Title: Nup93 – Nuclear pore complex protein Nup93 in Rattus norvegicus [Q66HC5]

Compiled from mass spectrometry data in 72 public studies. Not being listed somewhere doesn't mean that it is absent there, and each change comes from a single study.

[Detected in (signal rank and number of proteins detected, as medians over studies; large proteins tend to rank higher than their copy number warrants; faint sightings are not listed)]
  R28 cells: #200 of 4200 (1 study)
  heart primordium: #390 of 7200 (1 study)
  primitive heart tube: #460 of 7100 (1 study)
  Sertoli cells: #410 of 4400 (1 study)
  INS-1 832/13 cells: #380 of 3200 (1 study)
  spermatocytes: #470 of 4300 (1 study)
  thymus: #590 of 3800 (1 study)
  spermatids: #650 of 4200 (1 study)
  astrocytes: #710 of 3700 (1 study)
  INS-1E cells: #1000 of 6300 (2 studies, 600 to 1400)
  C6 cells: #520 of 1300 (1 study)
  INS-1 cells: #1000 of 5000 (1 study)
  PC12 cells: #910 of 3600 (3 studies, 410 to 1200)
  RCS cells: #900 of 3400 (1 study)
  neurointermediate lobe of pituitary: #1400 of 7400 (2 studies, 930 to 1800)
  cardiomyocyte-neuron co-culture: #890 of 2500 (1 study)
  oligodendrocyte precursor cells: #1100 of 3400 (1 study)
  NR8383 cells: #1200 of 3600 (2 studies, 840 to 1500)
  medial prefrontal cortex: #1300 of 4500 (1 study)
  cultured neuronal cells: #1600 of 6300 (1 study)
  spleen: #1100 of 2600 (1 study)
  lateral septum: #1400 of 3800 (1 study)
  ovary: #1100 of 2400 (1 study)
  testis: #1300 of 3000 (4 studies, 1200 to 2000)
  bone marrow mesenchymal stromal cells: #2000 of 7300 (1 study)
  lung: #1700 of 5100 (3 studies, 1300 to 1900)
  hippocampus: #2000 of 6800 (4 studies, 1600 to 2800)
  glomerulus: #1900 of 6200 (1 study)
  cardiomyocytes: #1400 of 3500 (4 studies, 840 to 2000)
  kidney: #1800 of 5100 (5 studies, 1600 to 2600)
  NR8383 macrophages: #910 of 1300 (1 study)
  atrial cardiomyocytes: #1700 of 4400 (1 study)
  cortical neurons: #1800 of 4700 (1 study)
  prostate: #1600 of 3900 (1 study)
  nucleus accumbens: #2100 of 5900 (2 studies, 1800 to 2400)
  heart left ventricle: #1600 of 3300 (4 studies, 300 to 2700)
  left atrium: #2100 of 5600 (1 study)
  liver: #1800 of 3700 (7 studies, 780 to 2800)
  right atrium: #2200 of 5700 (1 study)
  left ventricle: #2300 of 5400 (1 study)
  trigeminal ganglion: #2200 of 4800 (1 study)
  heart ventricle: #1500 of 2100 (1 study)
  right ventricle: #2400 of 5300 (1 study)
  heart: #2300 of 4600 (5 studies, 1100 to 2800)
  frontal cortex: #2600 of 5800 (2 studies, 2400 to 2700)
  kidney tubules: #2700 of 5900 (1 study)
  submandibular gland: #2600 of 4700 (1 study)
  spinal cord: #3000 of 6200 (3 studies, 1100 to 3400)
  skeletal muscle: #2300 of 3400 (1 study)
  medial amygdala: #2700 of 4500 (1 study)
  cerebral cortex: #2600 of 3900 (1 study)
  cerebellum molecular layer: #3500 of 5100 (1 study)

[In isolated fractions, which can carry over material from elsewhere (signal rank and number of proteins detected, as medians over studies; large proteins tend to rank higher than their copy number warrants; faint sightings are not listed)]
  INS-1E cells, nucleus: #230 of 9300 (1 study)
  spermatids, manchette: #460 of 1700 (1 study)
  cardiomyocytes, membranes and myofilaments: #430 of 1500 (1 study)
  L6 myoblasts, membranes: #920 of 6200 (1 study)
  INS-1E cells, cytoplasm: #1500 of 6800 (1 study)

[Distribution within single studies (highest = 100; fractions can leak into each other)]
  testis 100, lung 72, kidney 47, skeletal muscle 36
  fractions of INS-1E cells: nucleus 100, whole 7, cytoplasm 6, membranes 1

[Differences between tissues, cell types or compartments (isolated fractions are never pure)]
  defect callus with scaffold vs contralateral bone, diabetic rats, 21 days — femoral bone tissue of rats — 1.9x lower (n=4)
  membrane fraction vs total lysate — Rattus norvegicus INS-1E cells — 13x lower (n=3)
  nucleus vs total lysate — Rattus norvegicus INS-1E cells — 12x higher (n=3)
  testis vs liver, both fresh frozen — Rattus norvegicus — 2x higher (n=4)
  testis vs kidney — Rattus norvegicus — 2.2x higher (n=4)